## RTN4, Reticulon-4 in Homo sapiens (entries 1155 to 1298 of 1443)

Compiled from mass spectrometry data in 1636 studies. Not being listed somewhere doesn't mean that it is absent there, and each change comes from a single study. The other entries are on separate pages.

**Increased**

• neurons vs neural progenitor cells — cortical neurons differentiated from human induced pluripotent stem cells vs neural progenitor cells differentiated from human induced pluripotent stem cells — 4.4x (n=6)
• cortical organoids (IDMA medium) vs undifferentiated iPSCs — 10-week cortical organoids differentiated from human induced pluripotent stem cells vs human induced pluripotent stem cells (UCLiOO017-A-1 line) — 11x (n=3)
• cortical organoids (BrainPhys medium) vs undifferentiated iPSCs — 10-week cortical organoids differentiated from human induced pluripotent stem cells vs human induced pluripotent stem cells (UCLiOO017-A-1 line) — 6.3x (n=3)
• STM METTL3 inhibitor vs DMSO — cultured human cells — 1.4x (n=4)
• 14 days of differentiation (PBS) vs undifferentiated — human neural stem cells differentiated in culture for 14 days vs human neural stem cells in culture — 2.5x (n=3)
• rosiglitazone vs solvent control — adipocytes differentiated in culture from stromal vascular fraction cells of human subcutaneous adipose tissue — 1.6x (n=7)
• YRDC knockdown vs control knockdown, both in high threonine medium — human GSC456 glioblastoma stem cells — 1.3x (n=4)
• gefitinib-resistant HCC827/GR vs parental HCC827 — human HCC827 lung adenocarcinoma cells — 3x (n=3)
• Barth syndrome vs non-failing donors — left ventricular heart tissue of humans — 1.7x (n=13)
• E326K GCase overexpression vs empty vector — human Flp-In T-REx HEK293 cells inducibly expressing V5-FLAG-tagged GCase or empty vector — 1.3x (n=2)
• L444P GCase overexpression vs empty vector — human Flp-In T-REx HEK293 cells inducibly expressing V5-FLAG-tagged GCase or empty vector — 1.3x (n=2)
• day 12 of hepatogenic differentiation vs day 0 undifferentiated — human induced pluripotent stem cells undergoing hepatogenic differentiation — 1.7x (n=4)
• day 12 of HC3X differentiation vs day 0 undifferentiated — human induced pluripotent stem cells undergoing hepatogenic differentiation — 3.1x (n=4)
• day 20 of HC3X differentiation vs day 0 undifferentiated — human induced pluripotent stem cells undergoing hepatogenic differentiation — 4.9x (n=4)
• follistatin vs untreated — human embryonic stem cell-derived skeletal muscle myotubes (GENEA016 line) differentiated in culture — 1.6x (n=3)
• ATRA (10 µM, 72 h) vs no ATRA, wild type — human HL-60 cells — 1.6x (n=2)
• Torin2 (24 h) vs DMSO — human HMC3 microglial cells — 1.5x (n=3)
• PSTK knockout vs wild type, both treated with BSO — human HT-1080 cells — 1.8x (n=5)
• ionizing radiation-induced senescence vs proliferating cells — human hTERT RPE-1 retinal pigment epithelial cells — 2.1x (n=4)
• poliovirus (4 h) vs mock — polysomes isolated from human Huh7 cells — 1.6x (n=3)
• day 7 vs day 0 of differentiation — human imBMEP-A immortalized bone marrow erythroid progenitor cells — 2x (n=8)
• replicative senescent vs proliferative — NP-40-insoluble fraction of human IMR90 lung fibroblasts — 1.6x (n=4)
• replicative senescent vs proliferative, both ATP-supplemented — NP-40-insoluble fraction of human IMR90 lung fibroblasts — 1.6x (n=4)
• Inflachromene (5 days) vs untreated — proliferative early-passage human IMR90 lung fibroblasts — 1.5x (n=3)
• serum starvation (0.01% FBS, 1 day) vs complete medium — proliferative early-passage human IMR90 lung fibroblasts — 1.6x (n=3)
• Ngn2-induced neurons (18 days) vs hiPSCs — human hiPSC-derived Ngn2-induced neurons vs human hiPSCs — 3.5x (n=2)
• day 6 vs day 0 of neuronal differentiation — H9 human embryonic stem cells differentiating into induced neurons by NGN2 induction — 1.5x (n=2)
• day 8 vs day 0 of neuronal differentiation — H9 human embryonic stem cells differentiating into induced neurons by NGN2 induction — 2.4x (n=2)
• day 10 vs day 0 of neuronal differentiation — H9 human embryonic stem cells differentiating into induced neurons by NGN2 induction — 3.1x (n=2)
• day 12 vs day 0 of neuronal differentiation — H9 human embryonic stem cells differentiating into induced neurons by NGN2 induction — 3.3x (n=2)
• 9 days of differentiation vs undifferentiated iPSCs — human iPSC-derived NGN2-induced glial-free excitatory neurons (igNeurons) differentiated from iPSCs — 3.7x (n=3)
• day 40 neurons vs undifferentiated iPSCs — human iPSC-derived NGN2-induced glial-free excitatory neurons (igNeurons) differentiated from iPSCs — 3.1x (n=3)
• ATG12 knockout vs wild type — human H9 embryonic stem cell-derived induced neurons at day 20 of differentiation — 1.3x (n=4)
• day 7 of neuronal induction vs undifferentiated iPSCs — human iPSC-derived cells carrying doxycycline-inducible NGN2, cultured feeder-free — 14x (n=3)
• day 14 of neuronal induction vs undifferentiated iPSCs — human iPSC-derived cells carrying doxycycline-inducible NGN2, cultured feeder-free — 12x (n=3)
• day 60 vs day 5 of maturation, wild type — human iPSC-derived cardiomyocytes — 14x (n=3)
• day 60 vs day 5 of maturation, cTnC D65A mutant — human iPSC-derived cardiomyocytes — 9x (n=3)
• iPSC-derived endothelial cells (day 21) vs undifferentiated iPSCs — human iPSC-derived endothelial cells vs human induced pluripotent stem cells — 2.6x (n=3)
• day 17 of differentiation vs day 0 — human induced pluripotent stem cells differentiated into keratinocytes in culture — 2.4x (n=5)
• day 3 of neuronal differentiation vs undifferentiated iPSCs — human KOLF2.1J iPSCs differentiated into neurons in culture — 1.8x (n=5)
• day 7 of neuronal differentiation vs undifferentiated iPSCs — human KOLF2.1J iPSCs differentiated into neurons in culture — 3.3x (n=5)
• day 10 of neuronal differentiation vs undifferentiated iPSCs — human KOLF2.1J iPSCs differentiated into neurons in culture — 2x (n=5)
• day 14 of neuronal differentiation vs undifferentiated iPSCs — human KOLF2.1J iPSCs differentiated into neurons in culture — 1.9x (n=5); this study has 2 more such comparisons
• day 3 vs day 0 of doxycycline-induced NGN3 differentiation — human NGN3-inducible iPSC-derived neurons (NGN3m line) differentiated in culture — 1.6x (n=3)
• day 5 vs day 0 of doxycycline-induced NGN3 differentiation — human NGN3-inducible iPSC-derived neurons (NGN3m line) differentiated in culture — 6x (n=3)
• day 5 vs day 3 of doxycycline-induced NGN3 differentiation — human NGN3-inducible iPSC-derived neurons (NGN3m line) differentiated in culture — 3.5x (n=3)
• day 7 of differentiation vs day 0 iPSCs — human Ff-I01 iPSCs differentiated into hepatocyte-like cells in 2D culture — 1.5x (n=3)
• PMA vs untreated, in SNORD127-inactivated cells — human K562 cells with SNORD127 gene inactivated — 1.9x (n=3)
• PMA vs untreated, in SNORD98-inactivated cells — human K562 cells with SNORD98 gene inactivated — 1.8x (n=4)
• PMA vs untreated, in SNORD91A-inactivated cells — human K562 cells with SNORD91A gene inactivated — 2x (n=4)
• ATP6V1E1 knockdown vs non-targeting control — lysosomes isolated by Lyso-IP from human K562 CRISPRi cells (total lysosomal extract) — 2.6x (n=3)
• differentiation day 1 (24 h) vs proliferating myoblasts (day -1) — immortalized human KM155C25 skeletal muscle satellite cells — 1.4x (n=3)
• differentiation day 2 (48 h) vs proliferating myoblasts (day -1) — immortalized human KM155C25 skeletal muscle satellite cells — 2x (n=3)
• differentiation day 3 (72 h) vs proliferating myoblasts (day -1) — immortalized human KM155C25 skeletal muscle satellite cells — 3.4x (n=3)
• differentiation day 4 (96 h) vs proliferating myoblasts (day -1) — immortalized human KM155C25 skeletal muscle satellite cells — 4.3x (n=3)
• NASH vs healthy liver — liver biopsies from adults — 1.9x (n=4)
• apalutamide-resistant vs parental — human LNCaP prostate cancer cells grown as 3D organoids in matrix — 1.5x (n=4)
• compound T (48 h) vs DMSO — human LNCaP cells — 1.6x (n=3)
• day 15 of differentiation vs day 0, wild type — human LUHMES cells differentiated towards neurons in culture — 7.9x (n=3)
• CL1-5 cell line vs CL1-0 cell line — membrane proteins from human lung adenocarcinoma cell lines — 4x (n=3)
• large cell neuroendocrine carcinoma vs adenocarcinoma — early-stage non-small cell lung cancer tumours — 1.9x (n=10)
• M1 macrophages vs monocytes — monocyte-derived myeloid cells from healthy human blood donors vs monocytes from healthy human blood donors — 2.3x (n=3)
• M2 macrophages vs monocytes — monocyte-derived myeloid cells from healthy human blood donors vs monocytes from healthy human blood donors — 1.6x (n=3)
• TGF-β1 (10 days) vs untreated — human MCF10A cells — 1.4x (n=2)
• FGF2 (24 h) vs control — human MCF-7 breast cancer cells — 1.8x (n=3)
• FGF4 (24 h) vs control — human MCF-7 breast cancer cells — 1.7x (n=3)
• co-culture with neural progenitor cells vs spheroids alone — human MCF-7 breast cancer cells FACS-sorted from 3D spheroids — 1.3x (n=4)
• palbociclib (7 days) vs DMSO — serum-free culture medium of human MDA-MB-231 breast cancer cells — 2.2x (n=3)
• PMA (96 h) vs untreated — human MO3.13 oligodendroglial cell line — 2x (n=3)
• PMA vs untreated — human MO3.13 oligodendroglial cell line — 2.5x (n=3)
• differentiation time point 10 vs time point 1 — human iPSC-derived patterned motor neurons — 4.8x (n=2)
• day 10 vs day 1 of differentiation, without IGF1 — primary human myotubes differentiated in culture from skeletal muscle myoblasts in serum-free medium — 3.2x (n=4)
• day 10 vs day 1 of differentiation, with IGF1 — primary human myotubes differentiated in culture from skeletal muscle myoblasts in serum-free medium — 3.8x (n=4)
• TGF-beta (24 h) vs unstimulated — human NCI-H1975 lung carcinoma cells — 1.7x (n=3)
• neural progenitor cells vs pluripotent stem cells — neural progenitor cells differentiated from human induced pluripotent stem cells vs human induced pluripotent stem cells — 2.5x (n=6)
• 3D neurosphere culture vs 2D monolayer culture — iPSC-derived neural stem cells from human donors — 1.7x (n=5)
• doxycycline-induced CDS2 knockout vs DMSO vehicle — human OMM2.5 uveal melanoma cells expressing Cas9 with a doxycycline-inducible CDS2 sgRNA — 1.5x (n=3)
• pancreatic ductal adenocarcinoma vs normal — formalin-fixed paraffin-embedded pancreas tissue from people — 2.3x (n=9)
• 500 nM brequinar (7 days) vs DMSO — human PaTu-8902 pancreatic cancer cells — 1.4x (n=3)
• 5 uM brequinar (24 h) vs DMSO — human PaTu-8988T pancreatic cancer cells — 1.3x (n=3)
• PC3 prostate cancer cells vs benign RWPE-1 cells, both in MEM — human PC3 prostate cancer cells vs human RWPE-1 benign prostate epithelial cells — 2.4x (n=3)
• β-boswellic acid (50 µM, 48 h) vs untreated — human PC-3 prostate cancer cells — 1.9x (n=3)
• doxycycline-induced EWSR1-FLI1 knockdown vs untreated — human RD-ES Ewing sarcoma cells with doxycycline-inducible EWSR1-FLI1 shRNA — 1.6x (n=3)
• day 8 vs day 0 of neuronal induction, 2D culture — human ReNcell neural stem cells differentiated into neurons — 1.8x (n=2)
• day 18 vs day 0 of neuronal induction, 2D culture — human ReNcell neural stem cells differentiated into neurons — 1.7x (n=2)
• day 18 vs day 0 of neuronal induction, 3D culture — human ReNcell neural stem cells differentiated into neurons — 1.5x (n=2)
• HFrEF with right ventricular dysfunction vs non-failing donor hearts — right ventricular myocardium of human hearts — 1.7x (n=10)
• 10 µM TBBPA vs DMSO (8 days) — in vitro differentiated human SGBS adipocytes — 1.6x (n=4)
• retinoic acid then retinoic acid plus TPA in 10% FBS for 6 days vs undifferentiated — human SH-SY5Y neuroblastoma cells — 1.5x (n=3)
• primary ciliary dyskinesia vs cystic fibrosis before therapy — sputum of adults and adolescents — 1.5x (n=29)
• FB23-2 (8 µM, 24 h) vs DMSO — patient-derived SU-DIPGXIII diffuse midline glioma cells — 2.2x (n=3)
• MZ1-resistant vs parental — human SUM159 breast cancer cells — 1.7x (n=4)
• oxaliplatin vs untreated, both with OGT knockdown — human SW620 colorectal cancer cells — 1.5x (n=3)
• chronic vs acute stimulation at day 6 — in vitro stimulated primary human T cells — 1.5x (n=3)
• chronic vs acute stimulation at day 8 — in vitro stimulated primary human T cells — 3x (n=3)
• day 90 vs day 60 — intact dorsal forebrain-enriched telencephalic organoids grown from human H9 embryonic stem cells — 1.3x (n=3)
• PMA-differentiated M0 macrophages vs undifferentiated THP-1 monocytes — PMA-differentiated human THP-1 macrophages vs human THP-1 cells — 2x (n=3)
• H2O2 (60 min) vs untreated — chromatin fraction of human U2OS cells — 1.6x (n=4)
• TBXT-inhibiting DARPin D4 vs control DARPin E3_5, both with non-targeting sgRNA — human UM-Chor1 chordoma cells expressing Cas9 — 1.6x (n=3)
• TBXT-inhibiting DARPin D4 vs control DARPin E3_5, both with IGFBP3 knockout — human UM-Chor1 chordoma cells expressing Cas9 — 1.6x (n=3)
• endometrial cancer vs symptomatic controls without cancer — voided urine of symptomatic post-menopausal women — 2.2x (n=49)
• severe obesity vs non-obese controls — visceral abdominal adipose tissue of adults — 1.7x (n=16)
• etoposide-resistant WERI-ETOR vs parental WERI-RB1 — human WERI-RB1 retinoblastoma cells — 1.9x (n=5)
• aging vs control — human WI-38 fibroblast cells — 1.7x

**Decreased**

• 22Rv1 prostate cancer cells vs benign RWPE-1 cells, both in MEM — human 22Rv1 prostate cancer cells vs human RWPE-1 benign prostate epithelial cells — 12x (n=3)
• PTGES3 CRISPRi knockdown vs control sgRNA — human 22Rv1 prostate cancer cells expressing CRISPRi — 1.8x (n=3)
• COVID-19 patients vs healthy controls — high-abundance-protein-depleted serum from adult humans — 1.3x (n=7)
• BT-549 triple-negative breast cancer cells vs non-tumorigenic MCF-10A cells — human BT-549 breast cancer cells vs human MCF-10A breast epithelial cells — 1.7x (n=9)
• L37AY40A mutant anastellin (30 µM, 24 h) vs untreated — conditioned basal media from primary human coronary artery smooth muscle cells — 4.2x (n=3)
• Torin vs DMSO — cultured human cells (FamC set) — 1.5x (n=4)
• Torin vs DMSO — cultured human cells (FamB set) — 1.5x (n=4)
• 30 days of differentiation vs undifferentiated stem cells — human neocortex-derived neuroepithelial stem cell cultures — 4.6x (n=3)
• 60 days of differentiation vs undifferentiated stem cells — human neocortex-derived neuroepithelial stem cell cultures — 7.6x (n=3)
• 90 days of differentiation vs undifferentiated stem cells — human neocortex-derived neuroepithelial stem cell cultures — 4.7x (n=3)
• 120 days of differentiation vs undifferentiated stem cells — human neocortex-derived neuroepithelial stem cell cultures — 3.6x (n=2)
• iPSC 201B7 vs parental dermal fibroblasts — human induced pluripotent stem cells 201B7 vs human dermal fibroblasts HDF1388 in culture — 4.5x (n=3)
• HSV-1 (MOI 0.1, 5 days) vs mock infection — human iPSC-derived (KOLF2.1J) neurons differentiated for 21 days — 1.6x (n=3)
• HSV-1 (MOI 1, 5 days) vs mock infection — human iPSC-derived (KOLF2.1J) neurons differentiated for 21 days — 1.6x (n=3)
• day 13 of differentiation vs day 0 iPSCs — human Ff-I01 iPSCs differentiated into hepatocyte-like cells in 2D culture — 1.4x (n=3)
• hepatocellular carcinoma tumor vs adjacent non-tumor tissue — liver tissue from patients with hepatocellular carcinoma — 2.1x (n=124)
• hepatocellular carcinoma vs intrahepatic cholangiocarcinoma on normal liver — fresh-frozen tumour tissue from patients with liver or bile duct cancers — 2.6x (n=6)
• severe alcohol-related hepatitis vs healthy liver — RIPA-soluble protein fraction of human liver tissue — 2.2x (n=11)
• MALAT1 knockdown vs negative control — human LM3 hepatocellular carcinoma cells — 2.1x (n=3)
• LNCaP prostate cancer cells vs benign RWPE-1 cells, both in MEM — human LNCaP prostate cancer cells vs human RWPE-1 benign prostate epithelial cells — 2.4x (n=3)
• miR-200c knockout vs wild type, both treated with 5 µM doxorubicin for 6 h — human MCF7 breast cancer cells — 1.7x (n=3)
• STARD7 shRNA knockdown vs control shRNA — human MCF7 breast cancer cells — 2.4x (n=3)
• radioresistant OE33R vs parental radiosensitive OE33P — human OE33 oesophageal adenocarcinoma cells — 1.5x (n=4)
• formic acid vs water resuspension of the pellet — proteinase K-resistant amyloid-enriched pellet from human RT4 bladder cancer cells — 4.3x (n=3)
• synovial sarcoma vs undifferentiated pleomorphic sarcoma — formalin-fixed paraffin-embedded soft tissue sarcoma tumours from patients — 1.6x (n=8)
• periprosthetic joint infection vs non-infectious arthroplasty failure — sonicate fluid from arthroplasty components removed at revision surgery from people — 1.8x (n=24)
• SW620 vs SW480 cells — human SW620 colorectal adenocarcinoma cells vs human SW480 colorectal adenocarcinoma cells — 1.4x (n=3)
• Sertoli cell only syndrome vs obstructive azoospermia with normal spermatogenesis — formalin-fixed paraffin-embedded testis biopsies from men with azoospermia — 8.1x (n=9)
• Sertoli cell only syndrome vs hypospermatogenesis — formalin-fixed paraffin-embedded testis biopsies from men with azoospermia — 5.2x (n=9)
• type B3 thymoma vs type A thymoma — human thymus tissue — 2.5x (n=5)
• 2% DMSO vs N2B27 medium without DMSO — human naive pluripotent stem cells differentiated in 2D culture toward trophectoderm — 1.6x
• reconditioning with whole blood vs decellularized — tissue-engineered human veins — 1.4x (n=15)
• TA shRNA knockdown vs no knockdown, both with doxycycline for 9 days — human WaGa Merkel cell carcinoma cells — 1.5x (n=3)
• TA shRNA knockdown vs wild type (10 days) — human WaGa Merkel cell carcinoma cells — 1.8x (n=3)
• MS chronic inactive lesion vs control white matter — laser-microdissected formalin-fixed post-mortem human brain tissue — 5.2x (n=3)
• MS chronic inactive lesion vs MS periplaque white matter — laser-microdissected formalin-fixed post-mortem human brain tissue — 3.3x (n=3)

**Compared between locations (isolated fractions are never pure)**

• embryonal carcinoma cells vs foreskin fibroblasts — Homo sapiens — 4.9x lower (n=3)
• adipocyte-fraction EVs vs stromal vascular fraction EVs — Homo sapiens extracellular vesicles — 2.7x higher (n=11)
• primary adipocytes vs stromal vascular fraction — Homo sapiens — 2.1x higher (n=7)
• anion exchange late peak vs protein extract — guanidine-HCl extracts of thoracic aortic aneurysm tissue from patients — 2.4x higher (n=4)